# Guanine nucleotide-binding protein subunit beta (STE4) in Saccharomyces cerevisiae [P18851]

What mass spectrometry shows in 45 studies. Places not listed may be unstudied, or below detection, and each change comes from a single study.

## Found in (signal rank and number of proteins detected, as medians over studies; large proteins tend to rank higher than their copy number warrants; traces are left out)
cultured cells; #1900 of 3600 (38 studies, middle half 1600 to 2100)
colonies; #1600 of 2500 (1 study)

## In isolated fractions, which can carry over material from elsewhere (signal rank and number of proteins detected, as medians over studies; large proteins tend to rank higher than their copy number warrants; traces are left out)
cultured cells, vacuolar membrane; #510 of 2600 (1 study)
cultured cells, 12,000 g pellet; #770 of 3600 (1 study)
cultured cells, mitochondria; #890 of 3500 (2 studies, 750 to 1000)
cultured cells, 24,000 g pellet; #940 of 3400 (1 study)
cultured cells, 6,000 g pellet; #1100 of 4000 (1 study)
cultured cells, chromatin; #1200 of 4000 (1 study)

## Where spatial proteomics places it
cytosol; yeast cells

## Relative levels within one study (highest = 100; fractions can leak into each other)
fractions of cultured cells: 12,000 g pellet 100, 6,000 g pellet 79, 3,000 g pellet 70, 24,000 g pellet 66, down to cytosol 9

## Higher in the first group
glucose-limited chemostat cultures of Saccharomyces cerevisiae CEN.PK113-7D; two-compartment scale-down system with glucose gradients vs single well-mixed chemostat: 2.2-fold (n=18)

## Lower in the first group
wild-type Saccharomyces cerevisiae cells grown in SCD medium; tunicamycin (4 h) vs untreated: 1.9-fold (n=4)
sucrose gradient fractions of formaldehyde-crosslinked cytoplasmic extracts from Saccharomyces cerevisiae BY4741 cells; 0.45 mM H2O2 (15 min) vs untreated, monosome fraction: 2.7-fold (n=4)
clarified lysate of Saccharomyces cerevisiae BY4742 cells from log-phase culture; desiccated and rehydrated soluble fraction vs total lysate: 2.3-fold (n=3)
Saccharomyces cerevisiae cells; ethanol vs glucose as carbon source, wild type: 1.5-fold (n=4)
whole cells of Saccharomyces cerevisiae strain BY4741; oleate vs glucose as carbon source: 2.1-fold (n=4)

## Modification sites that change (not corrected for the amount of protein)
T320 phosphorylation (P18851): Saccharomyces cerevisiae BY4741 cells; starvation vs exponential growth: 13-fold higher (n=2)
T338 phosphorylation (P18851): Saccharomyces cerevisiae wild-type cells grown in synthetic dextrose complete medium; nitrogen starvation vs exponential growth, wild type: 2.5-fold higher (n=6)